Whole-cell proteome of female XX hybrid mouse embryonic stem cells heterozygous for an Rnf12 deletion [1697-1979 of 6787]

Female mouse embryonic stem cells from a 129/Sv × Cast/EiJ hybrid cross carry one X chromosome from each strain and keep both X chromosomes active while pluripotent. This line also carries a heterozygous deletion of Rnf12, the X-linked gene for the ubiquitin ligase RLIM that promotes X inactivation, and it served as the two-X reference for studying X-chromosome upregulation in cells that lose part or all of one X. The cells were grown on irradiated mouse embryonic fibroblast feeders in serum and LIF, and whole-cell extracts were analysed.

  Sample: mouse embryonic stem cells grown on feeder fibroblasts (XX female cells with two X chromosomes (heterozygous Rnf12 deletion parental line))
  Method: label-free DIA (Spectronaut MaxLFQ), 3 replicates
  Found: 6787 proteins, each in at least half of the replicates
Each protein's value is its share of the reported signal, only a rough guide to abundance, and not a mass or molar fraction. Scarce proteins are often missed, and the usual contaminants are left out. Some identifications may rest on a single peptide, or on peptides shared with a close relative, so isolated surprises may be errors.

gene_name	accession	description	amount (ppm)
Chd1	P40201	Chromodomain-helicase-DNA-binding protein 1	53
Arf6	P62331	ADP-ribosylation factor 6	53
Uqcrh	P99028	Cytochrome b-c1 complex subunit 6, mitochondrial	53
Mrpl24	Q9CQ06	Large ribosomal subunit protein uL24m	53
Yars2	Q8BYL4	Tyrosine--tRNA ligase, mitochondrial	53
Septin9	Q80UG5	Septin-9	53
Bdh1	Q80XN0	D-beta-hydroxybutyrate dehydrogenase, mitochondrial	53
Spryd4	Q91WK1	SPRY domain-containing protein 4	53
Golga5	Q9QYE6	Golgin subfamily A member 5	53
Eps15l1	Q60902	Epidermal growth factor receptor substrate 15-like 1	53
Mfge8	P21956	Lactadherin	52
Jpt2	Q6PGH2	Jupiter microtubule associated homolog 2	52
Rbm5	Q91YE7	RNA-binding protein 5	52
Mrps7	Q80X85	Small ribosomal subunit protein uS7m	52
Hnrnpll	Q921F4	Heterogeneous nuclear ribonucleoprotein L-like	52
Vti1b	Q91XH6	Isoform of O88384, Vesicle transport through interaction with t-SNAREs 1B homolog	52
Pls3	Q99K51	Plastin-3	52
Sacm1l	Q9EP69	Phosphatidylinositol-3-phosphatase SAC1	52
Nutf2	P61971	Nuclear transport factor 2	52
Mrpl15	Q9CPR5	Large ribosomal subunit protein uL15m	52
Anp32e	P97822	Acidic leucine-rich nuclear phosphoprotein 32 family member E	52
Acadvl	P50544	Very long-chain specific acyl-CoA dehydrogenase, mitochondrial	52
Pou5f1	P20263	POU domain, class 5, transcription factor 1	52
Nid1	P10493	Nidogen-1	52
Taf15	Q8BQ46	TAF15 RNA polymerase II, TATA box binding protein (TBP)-associated factor	52
Fanci	Q8K368	Fanconi anemia group I protein homolog	52
Scaf11	E9PZM7	SR-related CTD-associated factor 11	52
Sumf2	Q8BPG6	Inactive C-alpha-formylglycine-generating enzyme 2	51
Praf2	Q9JIG8	PRA1 family protein 2	51
Srp68	Q8BMA6	Signal recognition particle subunit SRP68	51
Mat2b	Q99LB6	Methionine adenosyltransferase 2 subunit beta	51
Thoc3	Q8VE80	THO complex subunit 3	51
Snx5	Q9D8U8	Sorting nexin-5	51
Csnk2a2	O54833	Casein kinase II subunit alpha'	51
Rps19bp1	Q8C6B9	Active regulator of SIRT1	51
Mfn1	Q811U4	Mitofusin-1	51
Acta1	P68134	Actin, alpha skeletal muscle	51
Pfdn6	Q03958	Prefoldin subunit 6	51
Cox7a2l	Q61387	Cytochrome c oxidase subunit 7A2-like, mitochondrial	51
Oxsr1	Q6P9R2	Serine/threonine-protein kinase OSR1	51
Smc5	Q8CG46	Structural maintenance of chromosomes protein 5	51
Sh3gl1	Q62419	Endophilin-A2	51
S100a10	P08207	Protein S100-A10	51
Ctbp1	O88712	C-terminal-binding protein 1	51
Mrpl11	Q9CQF0	Large ribosomal subunit protein uL11m	51
Anapc4	Q91W96	Anaphase-promoting complex subunit 4	50
Ppp1r12a	Q9DBR7	Protein phosphatase 1 regulatory subunit 12A	50
Znf280c	Q6P3Y5	Zinc finger protein 280C	50
Ndufc2	Q9CQ54	NADH dehydrogenase [ubiquinone] 1 subunit C2	50
Adpgk	Q8VDL4	ADP-dependent glucokinase	50
Cenpv	Q9CXS4	Centromere protein V	50
Smc6	Q924W5	Structural maintenance of chromosomes protein 6	50
Psmd5	Q8BJY1	26S proteasome non-ATPase regulatory subunit 5	50
Srp72	F8VQC1	Signal recognition particle subunit SRP72	50
Pin1	Q9QUR7	Peptidyl-prolyl cis-trans isomerase NIMA-interacting 1	50
Bri3bp	Q8BXV2	BRI3-binding protein	50
Pex14	Q9R0A0	Peroxisomal membrane protein PEX14	50
Cpsf7	Q8BTV2	Cleavage and polyadenylation specificity factor subunit 7	50
Srbd1	Q497V5	S1 RNA-binding domain-containing protein 1	50
Ncapg	E9PWG6	Non-SMC condensin I complex, subunit G	50
Ubr5	A0A2I3BQS6	Isoform of Q80TP3, E3 ubiquitin-protein ligase UBR5	50
Glod4	Q9CPV4	Glyoxalase domain-containing protein 4	50
Naa50	Q6PGB6	N-alpha-acetyltransferase 50	50
Rab5a	Q9CQD1	Ras-related protein Rab-5A	50
Mia3	A0A0R4J2D3	Isoform of Q8BI84, Transport and Golgi organization protein 1 homolog	50
Rps6ka1	P18653	Ribosomal protein S6 kinase alpha-1	49
Q9D937	Q9D937	Uncharacterized protein C11orf98 homolog	49
Mrps26	Q80ZS3	Small ribosomal subunit protein mS26	49
Armc10	Q9D0L7	Armadillo repeat-containing protein 10	49
Ccdc124	Q9D8X2	Coiled-coil domain-containing protein 124	49
Tmem209	Q8BRG8	Transmembrane protein 209	49
Eny2	Q9JIX0	Transcription and mRNA export factor ENY2	49
Icam1	P13597	Intercellular adhesion molecule 1	49
Ufl1	Q8CCJ3	E3 UFM1-protein ligase 1	49
Cul1	Q9WTX6	Cullin-1	49
Atp2b1	G5E829	Plasma membrane calcium-transporting ATPase 1	49
Fermt2	Q8CIB5	Fermitin family homolog 2	49
Eif1ad13	A0A1Y7VJE9	Eukaryotic translation initiation factor 4C	49
Cul2	Q9D4H8	Cullin-2	49
Jup	Q02257	Junction plakoglobin	49
Gadd45gip1	Q9CR59	Large ribosomal subunit protein mL64	49
Mrpl46	Q9EQI8	Large ribosomal subunit protein mL46	49
Ndufa6	Q9CQZ5	NADH dehydrogenase [ubiquinone] 1 alpha subcomplex subunit 6	48
Nob1	Q8BW10	RNA-binding protein NOB1	48
Use1	Q9CQ56	Vesicle transport protein USE1	48
Chaf1a	Q9QWF0	Chromatin assembly factor 1 subunit A	48
Clptm1	Q8VBZ3	Putative lipid scramblase CLPTM1	48
Gatd3	Q9D172	Glutamine amidotransferase-like class 1 domain-containing protein 3, mitochondrial	48
Pgls	Q9CQ60	6-phosphogluconolactonase	48
Ints7	A0A0R4J0E4	Isoform of Q7TQK1, Integrator complex subunit 7	48
Cul3	Q9JLV5	Cullin-3	48
Gng5	Q80SZ7	Guanine nucleotide-binding protein G(I)/G(S)/G(O) subunit gamma-5	48
Nnt	Q61941	NAD(P) transhydrogenase, mitochondrial	48
Tpm2	P58774	Tropomyosin beta chain	48
Arpc3	Q9JM76	Actin-related protein 2/3 complex subunit 3	48
Rad23a	P54726	UV excision repair protein RAD23 homolog A	48
Ahdc1	Q6PAL7	Transcription factor Gibbin	48
Mrpl41	Q9CQN7	Large ribosomal subunit protein mL41	48
Uba6	Q8C7R4	Ubiquitin-like modifier-activating enzyme 6	48
Impact	O55091	Protein IMPACT	48
Hspbap1	Q8BK58	HSPB1-associated protein 1	48
Fxr2	Q6P5B5	Isoform of Q9WVR4, Fragile X mental retardation, autosomal homolog 2	48
Zmynd8	Q3U1M7	Isoform of A2A484, Zinc finger, MYND-type-containing 8	48
Smarcad1	Q04692	SWI/SNF-related matrix-associated actin-dependent regulator of chromatin subfamily A containing DEAD/H box 1	47
Zc3h13	E9Q784	Zinc finger CCCH domain-containing protein 13	47
Ufd1	P70362	Ubiquitin recognition factor in ER-associated degradation protein 1	47
Xpnpep1	Q3UE92	Isoform of Q6P1B1, Xaa-Pro aminopeptidase 1	47
Pdhx	Q8BKZ9	Pyruvate dehydrogenase protein X component, mitochondrial	47
Rpa3	Q9CQ71	Replication protein A 14 kDa subunit	47
Ccnk	O88874	Cyclin-K	47
Dbn1	Q9QXS6	Drebrin	47
Mak16	Q8BGS0	Protein MAK16 homolog	47
Rras2	P62071	Ras-related protein R-Ras2	47
Cd2bp2	Q9CWK3	CD2 antigen cytoplasmic tail-binding protein 2	47
Wdr89	Q9D0R9	WD repeat-containing protein 89	47
Gdf3	Q07104	Growth/differentiation factor 3	47
Tox4	Q8BU11	TOX high mobility group box family member 4	47
Nfrkb	Q6PIJ4	Nuclear factor related to kappa-B-binding protein	47
Cops3	O88543	COP9 signalosome complex subunit 3	47
Mrpl38	Q8K2M0	Large ribosomal subunit protein mL38	47
Klhl13	Q80TF4	Kelch-like protein 13	47
Srfbp1	Q9CZ91	Serum response factor-binding protein 1	47
Smndc1	Q8BGT7	Survival of motor neuron-related-splicing factor 30	47
Scamp3	O35609	Secretory carrier-associated membrane protein 3	46
Lig3	Q80ZH7	Isoform of P97386, DNA ligase	46
Cmpk1	Q9DBP5	UMP-CMP kinase	46
Sec13	Q9D1M0	Protein SEC13 homolog	46
Ppp1r8	Q8R3G1	Nuclear inhibitor of protein phosphatase 1	46
Ptpn1	P35821	Tyrosine-protein phosphatase non-receptor type 1	46
Fen1	Q91Z50	Isoform of P39749, Flap endonuclease 1	46
Prrc2a	Q7TSC1	Protein PRRC2A	46
Nckap1	P28660	Nck-associated protein 1	46
Lgals1	P16045	Galectin-1	46
Ppic	P30412	Peptidyl-prolyl cis-trans isomerase C	46
Kif4	P33174	Chromosome-associated kinesin KIF4	46
Rbfox2	Q8BP71	RNA binding protein fox-1 homolog 2	46
Pom121	Q8K3Z9	Nuclear envelope pore membrane protein POM 121	46
Exosc5	Q9CRA8	Exosome complex component RRP46	46
Kri1	Q8VDQ9	Protein KRI1 homolog	46
Ndufa12	Q7TMF3	NADH dehydrogenase [ubiquinone] 1 alpha subcomplex subunit 12	46
Emc3	Q99KI3	ER membrane protein complex subunit 3	46
Gorasp2	Q99JX3	Golgi reassembly-stacking protein 2	46
Esd	Q9R0P3	S-formylglutathione hydrolase	46
Pcm1	Q9R0L6	Pericentriolar material 1 protein	46
Ints6	Q6PCM2	Integrator complex subunit 6	46
Rars2	Q3U186	Probable arginine--tRNA ligase, mitochondrial	45
Gigyf2	Q6Y7W8	GRB10-interacting GYF protein 2	45
Map2k1	P31938	Dual specificity mitogen-activated protein kinase kinase 1	45
Pdk1	Q8BFP9	[Pyruvate dehydrogenase (acetyl-transferring)] kinase isozyme 1, mitochondrial	45
Exosc8	Q9D753	Exosome complex component RRP43	45
Sgta	Q8BJU0	Small glutamine-rich tetratricopeptide repeat-containing protein alpha	45
Atl3	Q91YH5	Atlastin-3	45
Gnas	P63094	Guanine nucleotide-binding protein G(s) subunit alpha isoforms short	45
Fkbp5	Q64378	Peptidyl-prolyl cis-trans isomerase FKBP5	45
Supt4h1a/Supt4h1b	P63271	Transcription elongation factor SPT4-A	45
Crtap	Q9CYD3	Cartilage-associated protein	45
IntS13	Q8QZV7	Integrator complex subunit 13	45
Thy1	P01831	Thy-1 membrane glycoprotein	45
Bnip1	Q6QD59	Vesicle transport protein SEC20	45
Atad2b	E9Q166	ATPase family, AAA domain-containing 2B	45
Bcam	Q9R069	Basal cell adhesion molecule	45
Ppp1r7	Q3UM45	Protein phosphatase 1 regulatory subunit 7	45
Pals2	Q9JLB0	Protein PALS2	45
Gtf2f1	Q3THK3	General transcription factor IIF subunit 1	45
Ndufa7	Q9Z1P6	NADH dehydrogenase [ubiquinone] 1 alpha subcomplex subunit 7	45
Otub1	Q7TQI3	Ubiquitin thioesterase OTUB1	45
Gsr	P47791	Glutathione reductase, mitochondrial	45
Cyp20a1	Q8BKE6	Cytochrome P450 20A1	44
Lsm5	P62322	U6 snRNA-associated Sm-like protein LSm5	44
Ccdc137	Q8R0K4	Coiled-coil domain-containing protein 137	44
Phf23	Q8BSN5	PHD finger protein 23	44
Rest	Q8VIG1	RE1-silencing transcription factor	44
Rbbp6	P97868	E3 ubiquitin-protein ligase RBBP6	44
Blmh	Q8R016	Bleomycin hydrolase	44
Comtd1	Q8BIG7	Catechol O-methyltransferase domain-containing protein 1	44
Qki	Q9QYS9	KH domain-containing RNA-binding protein QKI	44
Ndufa2	Q9CQ75	NADH dehydrogenase [ubiquinone] 1 alpha subcomplex subunit 2	44
Mtatp8	P03930	ATP synthase F(0) complex subunit 8	44
Syf2	Q9D198	Pre-mRNA-splicing factor SYF2	44
Hax1	O35387	HCLS1-associated protein X-1	44
Pgrmc2	Q80UU9	Membrane-associated progesterone receptor component 2	44
Apool	Q78IK4	MICOS complex subunit Mic27	44
P3h1	Q3V1T4	Prolyl 3-hydroxylase 1	44
Lrp1	Q91ZX7	Prolow-density lipoprotein receptor-related protein 1	44
Eif2b3	B1AUN2	Eukaryotic translation initiation factor 2B, subunit 3	44
Ergic1	Q9DC16	Endoplasmic reticulum-Golgi intermediate compartment protein 1	44
Cops5	O35864	COP9 signalosome complex subunit 5	44
Mrpl50	Q8VDT9	Large ribosomal subunit protein mL50	44
Eif2b5	Q8CHW4	Translation initiation factor eIF2B subunit epsilon	43
Tubb2b	Q9CWF2	Tubulin beta-2B chain	43
Tfeb	Q3UKG7	Isoform of Q9R210, Transcription factor EB	43
Exosc3	Q7TQK4	Exosome complex component RRP40	43
Sec23b	Q9D662	Protein transport protein Sec23B	43
Cdk2	P97377	Cyclin-dependent kinase 2	43
Mrps15	Q9DC71	Small ribosomal subunit protein uS15m	43
Guf1	Q8C3X4	Translation factor Guf1, mitochondrial	43
Ivd	Q9JHI5	Isovaleryl-CoA dehydrogenase, mitochondrial	43
Emc8	O70378	ER membrane protein complex subunit 8	43
Mcl1	P97287	Induced myeloid leukemia cell differentiation protein Mcl-1 homolog	43
Nploc4	P60670	Nuclear protein localization protein 4 homolog	43
Zc3h15	Q3TIV5	Zinc finger CCCH domain-containing protein 15	43
Ppil4	Q9CXG3	Peptidyl-prolyl cis-trans isomerase-like 4	43
Lgals3	P16110	Galectin-3	43
Ints12	Q9D168	Integrator complex subunit 12	43
Sec24c	G3X972	Sec24-related gene family, member C (S. cerevisiae)	43
Ndufb3	Q9CQZ6	NADH dehydrogenase [ubiquinone] 1 beta subcomplex subunit 3	43
Ecsit	Q9QZH6	Evolutionarily conserved signaling intermediate in Toll pathway, mitochondrial	43
Snx2	Q9CWK8	Sorting nexin-2	43
Nadk2	Q8C5H8	NAD kinase 2, mitochondrial	43
Ephx1	Q9D379	Epoxide hydrolase 1	43
Mrps2	Q924T2	Small ribosomal subunit protein uS2m	43
Cyfip1	Q7TMB8	Cytoplasmic FMR1-interacting protein 1	43
Pcyox1	Q9CQF9	Prenylcysteine oxidase 1	43
Nedd8	P29595	Ubiquitin-like protein NEDD8	43
Gsto1	O09131	Glutathione S-transferase omega-1	43
Tbcb	Q9D1E6	Tubulin-folding cofactor B	43
Anxa11	P97384	Annexin A11	42
Prep	Q9QUR6	Prolyl endopeptidase	42
Ctnna2	Q61301	Catenin alpha-2	42
Atp5mj	P56379	ATP synthase F(0) complex subunit j, mitochondrial	42
Eloc	P83940	Elongin-C	42
Dhx33	Q80VY9	ATP-dependent RNA helicase DHX33	42
Psmd4	O35226	26S proteasome non-ATPase regulatory subunit 4	42
Ppif	Q99KR7	Peptidyl-prolyl cis-trans isomerase F, mitochondrial	42
Rrp36	A0A3B2WB30	Isoform of Q3UFY0, rRNA biogenesis protein RRP36	42
Ndufb4	Q9CQC7	NADH dehydrogenase [ubiquinone] 1 beta subcomplex subunit 4	42
Lsm14a	Q8K2F8	Protein LSM14 homolog A	42
Itpk1	Q8BYN3	Inositol-tetrakisphosphate 1-kinase	42
Adprh	P54923	ADP-ribosylhydrolase ARH1	42
Idi1	P58044	Isopentenyl-diphosphate Delta-isomerase 1	42
Snrpc	Q62241	U1 small nuclear ribonucleoprotein C	42
Cenpf	E9Q3P4	Centromere protein F	42
Polr1f	Q78WZ7	DNA-directed RNA polymerase I subunit RPA43	42
Myg1	Q9JK81	MYG1 exonuclease	42
Itpa	Q9D892	Inosine triphosphate pyrophosphatase	41
Mcam	Q8R2Y2	Cell surface glycoprotein MUC18	41
Nipbl	Q6KCD5	Nipped-B-like protein	41
Pym1	Q8CHP5	Partner of Y14 and mago	41
Ptges2	Q8BWM0	Prostaglandin E synthase 2	41
Rnh1	Q91VI7	Ribonuclease inhibitor	41
Cpox	P36552	Oxygen-dependent coproporphyrinogen-III oxidase, mitochondrial	41
Tbca	P48428	Tubulin-specific chaperone A	41
Mrpl43	Q5RL20	Isoform of Q99N89, 39S ribosomal protein L43, mitochondrial	40
Parn	Q8VDG3	Poly(A)-specific ribonuclease PARN	40
Dpy30	Q99LT0	Protein dpy-30 homolog	40
Pigs	Q6PD26	GPI-anchor transamidase component PIGS	40
Ptbp2	Q91Z31	Polypyrimidine tract-binding protein 2	40
Lrrc40	Q9CRC8	Leucine-rich repeat-containing protein 40	40
Tmtc3	Q8BRH0	Protein O-mannosyl-transferase TMTC3	40
Ndufs4	Q9CXZ1	NADH dehydrogenase [ubiquinone] iron-sulfur protein 4, mitochondrial	40
M6pr	P24668	Cation-dependent mannose-6-phosphate receptor	40
Chd7	A2AJK6	Chromodomain-helicase-DNA-binding protein 7	40
Gpatch4	Q3TFK5	G patch domain-containing protein 4	40
Rbm6	S4R1W5	RNA-binding motif protein 6	40
Rpl39	P62892	Large ribosomal subunit protein eL39	40
Orc5	Q9WUV0	Origin recognition complex subunit 5	40
Actr1b	Q8R5C5	Beta-centractin	40
Vma21	Q78T54	Vacuolar ATPase assembly integral membrane protein Vma21	40
Niban2	Q8R1F1	Protein Niban 2	40
Znf326	O88291	DBIRD complex subunit ZNF326	39
Epop	Q7TNS8	Elongin BC and Polycomb repressive complex 2-associated protein	39
Psme1	P97371	Proteasome activator complex subunit 1	39
Prkar1a	Q9DBC7	cAMP-dependent protein kinase type I-alpha regulatory subunit	39
Bclaf3	A2AG58	BCLAF1 and THRAP3 family member 3	39
Tm9sf2	P58021	Transmembrane 9 superfamily member 2	39
Prrc2b	F8WHT3	Isoform of Q7TPM1, Protein PRRC2B	39
Znf512	Q69Z99	Zinc finger protein 512	39
Mrpl58	Q8R035	Large ribosomal subunit protein mL62	39
Sec61a1	P61620	Protein transport protein Sec61 subunit alpha isoform 1	39
Slc12a7	Q9WVL3	Solute carrier family 12 member 7	39
Ina	P46660	Alpha-internexin	39
Nol7	Q9D7Z3	U3 small nucleolar RNA-associated protein NOL7	39
Sptlc1	O35704	Serine palmitoyltransferase 1	39
Creld2	Q9CYA0	Protein disulfide isomerase Creld2	39
Faf2	Q3TDN2	FAS-associated factor 2	39
Acsl1	P41216	Long-chain-fatty-acid--CoA ligase 1	39
Rfc3	Q8R323	Replication factor C subunit 3	39
Znrd2	P56873	Protein ZNRD2	39
Copz1	P61924	Coatomer subunit zeta-1	39
Pdcd5	P56812	Programmed cell death protein 5	38
Nherf1	P70441	Na(+)/H(+) exchange regulatory cofactor NHE-RF1	38
Dhx16	G3X8X0	RNA helicase	38
Ddx19b	Q8R3C7	Isoform of Q8BZY3, RNA helicase	38